**UDP-N-acetylenolpyruvoylglucosamine reductase (murB), Bacillus subtilis**

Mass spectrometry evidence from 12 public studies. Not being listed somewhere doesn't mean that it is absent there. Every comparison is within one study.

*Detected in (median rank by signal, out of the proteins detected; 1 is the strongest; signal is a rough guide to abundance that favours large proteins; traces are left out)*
* cultured cells [#340 of 1700 (8 studies, middle half 290 to 420)]
* spores and germinating cells [#460 of 1500 (1 study)]
* pellicle biofilm [#620 of 2500 (1 study)]
* spores [#520 of 1500 (2 studies, 460 to 590)]

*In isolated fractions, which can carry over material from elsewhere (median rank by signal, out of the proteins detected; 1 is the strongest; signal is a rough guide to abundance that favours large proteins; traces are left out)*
* cultured cells, soluble fraction [#350 of 1700 (1 study)]

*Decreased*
* transition phase vs late exponential phase, wild type [Bacillus subtilis 168 cells grown in LB]: 1.6x (n=4)